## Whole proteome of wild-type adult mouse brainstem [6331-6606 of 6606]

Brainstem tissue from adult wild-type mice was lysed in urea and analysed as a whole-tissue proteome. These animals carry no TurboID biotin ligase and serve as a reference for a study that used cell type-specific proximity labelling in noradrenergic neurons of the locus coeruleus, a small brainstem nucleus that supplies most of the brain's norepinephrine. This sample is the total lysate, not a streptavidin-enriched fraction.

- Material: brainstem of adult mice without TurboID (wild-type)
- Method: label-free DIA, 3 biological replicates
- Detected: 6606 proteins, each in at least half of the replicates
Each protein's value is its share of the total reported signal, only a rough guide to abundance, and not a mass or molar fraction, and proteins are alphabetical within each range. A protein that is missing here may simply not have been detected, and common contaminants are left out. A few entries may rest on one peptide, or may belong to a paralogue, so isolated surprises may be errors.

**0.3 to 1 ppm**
gene_name	description
Agmo	Alkylglycerol monooxygenase
Ahdc1	Transcription factor Gibbin
Ak6	Adenylate kinase isoenzyme 6
Atg4d	Cysteine protease ATG4D
Atxn3	Ataxin-3
Bbs7	BBSome complex member BBS7
C1ql1	C1q-related factor
C7orf50	
Ccdc186	Coiled-coil domain-containing protein 186
Chst2	Carbohydrate sulfotransferase 2
Cimip2b	Ciliary microtubule inner protein 2B
Cnpy4	Protein canopy homolog 4
Ctnnal1	Alpha-catulin
Ddx24	ATP-dependent RNA helicase DDX24
Efnb1	Ephrin-B1
Epha10	Ephrin type-A receptor 10
Eya3	Protein phosphatase EYA3
Fbln1	Fibulin-1
Flrt2	Leucine-rich repeat transmembrane protein FLRT2
Gpx3	Glutathione peroxidase 3
Grtp1	Growth hormone-regulated TBC protein 1
Il1rapl1	Interleukin-1 receptor accessory protein-like 1
Ints6	Integrator complex subunit 6
Kcnj9	G protein-activated inward rectifier potassium channel 3
Kcnn3	Small conductance calcium-activated potassium channel protein 3
Keap1	Kelch-like ECH-associated protein 1
Kptn	KICSTOR complex protein kaptin
Las1l	Ribosomal biogenesis protein LAS1L
Lzts3	Leucine zipper putative tumor suppressor 3
Map2k3	Dual specificity mitogen-activated protein kinase kinase 3
Mettl3	N(6)-adenosine-methyltransferase catalytic subunit METTL3
Minar1	Major intrinsically disordered Notch2-binding receptor 1
Mmtag2	Multiple myeloma tumor-associated protein 2 homolog
Msh2	DNA mismatch repair protein Msh2
Nelfa	Negative elongation factor A
Nfx1	Transcriptional repressor NF-X1
Paqr9	Membrane progesterone receptor epsilon
Pecr	Peroxisomal trans-2-enoyl-CoA reductase
Phf14	PHD finger protein 14
Ppil2	RING-type E3 ubiquitin-protein ligase PPIL2
Ppp1r3g	Protein phosphatase 1 regulatory subunit 3G
Ptpro	Receptor-type tyrosine-protein phosphatase O
Rai1	Retinoic acid-induced protein 1
Rapgef3	Rap guanine nucleotide exchange factor 3
Rc3h2	Roquin-2
Reck	Reversion-inducing cysteine-rich protein with Kazal motifs
Reep6	Receptor expression-enhancing protein 6
Rin1	Ras and Rab interactor 1
Saysd1	SAYSvFN domain-containing protein 1
Sbspon	Somatomedin-B and thrombospondin type-1 domain-containing protein
Sema4g	Semaphorin-4G
Senp3	Sentrin-specific protease 3
Shpk	Sedoheptulokinase
Slc45a4	Solute carrier family 45 member 4
Spo16	Protein SPO16 homolog
Stk16	Serine/threonine-protein kinase 16
Sumf2	Inactive C-alpha-formylglycine-generating enzyme 2
Tacr1	Substance-P receptor
Terf2	Telomeric repeat-binding factor 2
Thra	Thyroid hormone receptor alpha
Tpbgl	Trophoblast glycoprotein-like
Trmt2a	tRNA (uracil-5-)-methyltransferase homolog A
Trrap	Transformation/transcription domain-associated protein
Ube2e1	Ubiquitin-conjugating enzyme E2 E1
Virma	Protein virilizer homolog
Wdtc1	WD and tetratricopeptide repeats protein 1
Xkr7	XK-related protein 7
Zbtb17	Zinc finger and BTB domain-containing protein 17
Znf512	Zinc finger protein 512

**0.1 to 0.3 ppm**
gene_name	name
Abcd1	ATP-binding cassette sub-family D member 1
Abl1	Tyrosine-protein kinase ABL1
Adck2	Uncharacterized aarF domain-containing protein kinase 2
Amotl1	Angiomotin-like protein 1
Ankrd40	Ankyrin repeat domain-containing protein 40
Ankrd49	Ankyrin repeat domain-containing protein 49
Ano6	Anoctamin-6
Armc9	LisH domain-containing protein ARMC9
Armcx1	Armadillo repeat-containing X-linked protein 1
Cacul1	CDK2-associated and cullin domain-containing protein 1
Cand2	Cullin-associated NEDD8-dissociated protein 2
Ccdc126	Coiled-coil domain-containing protein 126
Cep104	Centrosomal protein of 104 kDa
Cfap251	Cilia- and flagella-associated protein 251
Chka	Choline kinase alpha
Chml	Rab proteins geranylgeranyltransferase component A 2
Crls1	Cardiolipin synthase (CMP-forming)
Ctc1	CST complex subunit CTC1
Dact3	Dapper homolog 3
Dalrd3	DALR anticodon-binding domain-containing protein 3
Dapk2	Death-associated protein kinase 2
Dcun1d5	DCN1-like protein 5
Ddx20	Probable ATP-dependent RNA helicase DDX20
Dennd6b	Protein DENND6B
Dhx8	ATP-dependent RNA helicase DHX8
Dis3	Exosome complex exonuclease RRP44
Dnaaf10	Dynein axonemal assembly factor 10
Eif2d	Eukaryotic translation initiation factor 2D
Elovl2	Very long chain fatty acid elongase 2
Entrep1	Endosomal transmembrane epsin interactor 1
Esf1	ESF1 homolog
Fchsd1	F-BAR and double SH3 domains protein 1
Fhod1	FH1/FH2 domain-containing protein 1
Flywch2	FLYWCH family member 2
Foxo3	Forkhead box protein O3
Ganc	Neutral alpha-glucosidase C
Gfpt2	Glutamine--fructose-6-phosphate aminotransferase [isomerizing] 2
Glyctk	Glycerate kinase
Gnl3	Guanine nucleotide-binding protein-like 3
Gnl3l	Guanine nucleotide-binding protein-like 3-like protein
Golph3l	Golgi phosphoprotein 3-like
Gorab	RAB6-interacting golgin
Gpalpp1	GPALPP motifs-containing protein 1
Gpatch8	G patch domain-containing protein 8
Grk5	G protein-coupled receptor kinase 5
Hcls1	Hematopoietic lineage cell-specific protein
Ilrun	Protein ILRUN
Ints5	Integrator complex subunit 5
Ints7	Integrator complex subunit 7
Irak1	Interleukin-1 receptor-associated kinase 1
Itm2a	Integral membrane protein 2A
Kalrn	Kalirin
Kcnq3	Potassium voltage-gated channel subfamily KQT member 3
Kics2	KICSTOR subunit 2
Klhdc4	Kelch domain-containing protein 4
Lamc3	Laminin subunit gamma-3
Lingo3	Leucine-rich repeat and immunoglobulin-like domain-containing nogo receptor-interacting protein 3
Lmo1	Rhombotin-1
Lyrm1	LYR motif-containing protein 1
Map3k12	Mitogen-activated protein kinase kinase kinase 12
Mbd1	Methyl-CpG-binding domain protein 1
Mcl1	Induced myeloid leukemia cell differentiation protein Mcl-1 homolog
Mettl15	12S rRNA N(4)-cytidine methyltransferase METTL15
Mettl21A	Protein N-lysine methyltransferase METTL21A
Msl1	Male-specific lethal 1 homolog
Mul1	Mitochondrial ubiquitin ligase activator of NFKB 1
Nap1l3	Nucleosome assembly protein 1-like 3
Nat1	Arylamine N-acetyltransferase 1
Nat9	Alpha/beta-tubulin-N-acetyltransferase 9
Natd1	Protein NATD1
Nbr1	Next to BRCA1 gene 1 protein
Nhej1	Non-homologous end-joining factor 1
Oard1	ADP-ribose glycohydrolase OARD1
Otulin	Ubiquitin thioesterase otulin
Paqr7	Membrane progestin receptor alpha
Paqr8	Membrane progestin receptor beta
Pawr	PRKC apoptosis WT1 regulator protein
Pbrm1	Protein polybromo-1
Pbx3	Pre-B-cell leukemia transcription factor 3
Pdcd11	Protein RRP5 homolog
Phc2	Polyhomeotic-like protein 2
Plekhg3	Pleckstrin homology domain-containing family G member 3
Pml	Protein PML
Pomp	Proteasome maturation protein
Ppp1r14b	Protein phosphatase 1 regulatory subunit 14B
Pxmp4	Peroxisomal membrane protein 4
Rab43	Ras-related protein Rab-43
Ralgapa2	Ral GTPase-activating protein subunit alpha-2
Rbm4	RNA-binding protein 4
Rfc3	Replication factor C subunit 3
Rfxap	Regulatory factor X-associated protein
Rgs19	Regulator of G-protein signaling 19
Riox1	Ribosomal oxygenase 1
Rngtt	mRNA-capping enzyme
Rpain	RPA-interacting protein
Rrn3	RNA polymerase I-specific transcription initiation factor RRN3
Rspry1	RING finger and SPRY domain-containing protein 1
Rsrc2	Arginine/serine-rich coiled-coil protein 2
Rybp	RING1 and YY1-binding protein
Ryr3	Ryanodine receptor 3
Sall2	Sal-like protein 2
Scyl3	Protein-associating with the carboxyl-terminal domain of ezrin
Sema6b	Semaphorin-6B
Sgk3	Serine/threonine-protein kinase Sgk3
Sh3bgr	SH3 domain-binding glutamic acid-rich protein
Slc12a7	Solute carrier family 12 member 7
Slc24a3	Sodium/potassium/calcium exchanger 3
Slc35e2a	Solute carrier family 35 member E2A
Slc35f3	Solute carrier family 35 member F3
Slc6a12	Sodium- and chloride-dependent betaine transporter
Slx9	Ribosome biogenesis protein SLX9 homolog
Smarcc1	SWI/SNF complex subunit SMARCC1
Smarcd2	SWI/SNF-related matrix-associated actin-dependent regulator of chromatin subfamily D member 2
Snx10	Sorting nexin-10
Spats2l	SPATS2-like protein
Spg11	Spatacsin
Stard4	StAR-related lipid transfer protein 4
Stk11ip	Serine/threonine-protein kinase 11-interacting protein
Stxbp4	Syntaxin-binding protein 4
Taf7	Transcription initiation factor TFIID subunit 7
Tango6	Transport and Golgi organization protein 6 homolog
Tbc1d8b	TBC1 domain family member 8B
Tfe3	Transcription factor E3
Tm6sf1	Transmembrane 6 superfamily member 1
Tmem161a	Transmembrane protein 161A
Tmem176b	Transmembrane protein 176B
Tmub2	Transmembrane and ubiquitin-like domain-containing protein 2
Trak1	Trafficking kinesin-binding protein 1
Trim66	Tripartite motif-containing protein 66
Trim67	Tripartite motif-containing protein 67
Tsen54	tRNA-splicing endonuclease subunit Sen54
Tspan13	Tetraspanin-13
Tspan33	Tetraspanin-33
Ttc9b	Tetratricopeptide repeat protein 9B
Tti1	TELO2-interacting protein 1 homolog
Tut1	Speckle targeted PIP5K1A-regulated poly(A) polymerase
Uaca	Uveal autoantigen with coiled-coil domains and ankyrin repeats
Ube2g2	Ubiquitin-conjugating enzyme E2 G2
Ubr5	E3 ubiquitin-protein ligase UBR5
Ulk2	Serine/threonine-protein kinase ULK2
Unc5d	Netrin receptor UNC5D
Unc93b1	Protein unc-93 homolog B1
Usp29	Ubiquitin carboxyl-terminal hydrolase 29
Usp38	Ubiquitin carboxyl-terminal hydrolase 38
Usp48	Ubiquitin carboxyl-terminal hydrolase 48
Utp15	U3 small nucleolar RNA-associated protein 15 homolog
Vstm2b	V-set and transmembrane domain-containing protein 2B
Vwc2	Brorin
Zc3h12c	Probable ribonuclease ZC3H12C
Zcchc8	Zinc finger CCHC domain-containing protein 8
Zcrb1	Zinc finger CCHC-type and RNA-binding motif-containing protein 1
Zeb2	Zinc finger E-box-binding homeobox 2
Znf219	Zinc finger protein 219
Znf346	Zinc finger protein 346
Znrf2	E3 ubiquitin-protein ligase ZNRF2

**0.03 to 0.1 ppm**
gene	protein_name
Afap1	Actin filament-associated protein 1
Ap5b1	AP-5 complex subunit beta-1
Arhgef28	Rho guanine nucleotide exchange factor 28
Bhlhe41	Class E basic helix-loop-helix protein 41
Brd7	Bromodomain-containing protein 7
Cartpt	Cocaine- and amphetamine-regulated transcript protein
Casc3	Protein CASC3
Ccnd1	G1/S-specific cyclin-D1
Ccnt1	Cyclin-T1
Cgn	Cingulin
Chuk	Inhibitor of nuclear factor kappa-B kinase subunit alpha
Ddx18	ATP-dependent RNA helicase DDX18
Ddx59	Probable ATP-dependent RNA helicase DDX59
Ehmt1	Histone-lysine N-methyltransferase EHMT1
Foxj3	Forkhead box protein J3
Gas1	Growth arrest-specific protein 1
Gramd2b	GRAM domain-containing protein 2B
Ifi35	Interferon-induced 35 kDa protein homolog
Ift140	Intraflagellar transport protein 140 homolog
Jchain	Immunoglobulin J chain
Kansl3	KAT8 regulatory NSL complex subunit 3
Klhl1	Kelch-like protein 1
Mmrn2	Multimerin-2
Mplkip	M-phase-specific PLK1-interacting protein
Myo9b	Unconventional myosin-IXb
Nsa2	Ribosome biogenesis protein NSA2 homolog
Pnisr	Arginine/serine-rich protein PNISR
Ppwd1	Peptidylprolyl isomerase domain and WD repeat-containing protein 1
Rbpms	RNA-binding protein with multiple splicing
Rchy1	RING finger and CHY zinc finger domain-containing protein 1
Rxrb	Retinoic acid receptor RXR-beta
Shroom1	Protein Shroom1
Slc35a2	UDP-galactose translocator
Slc47a1	Multidrug and toxin extrusion protein 1
Smarca1	SWI/SNF-related matrix-associated actin-dependent regulator of chromatin subfamily A member 1
Smarcad1	SWI/SNF-related matrix-associated actin-dependent regulator of chromatin subfamily A containing DEAD/H box 1
Sowahb	Ankyrin repeat domain-containing protein SOWAHB
Taf6	Transcription initiation factor TFIID subunit 6
Tbc1d1	TBC1 domain family member 1
Tmem151b	Transmembrane protein 151B
Tmem242	Transmembrane protein 242
Tmem50a	Transmembrane protein 50A
Tyw3	tRNA wybutosine-synthesizing protein 3 homolog
Usp16	Ubiquitin carboxyl-terminal hydrolase 16
Znf280c	Zinc finger protein 280C
Znf800	Zinc finger protein 800

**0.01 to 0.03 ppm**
gene	protein
Fiz1	Flt3-interacting zinc finger protein 1
Foxo1	Forkhead box protein O1
Kirrel1	Kin of IRRE-like protein 1
Prkd1	Serine/threonine-protein kinase D1
Trim37	E3 ubiquitin-protein ligase TRIM37
Znf365	Protein ZNF365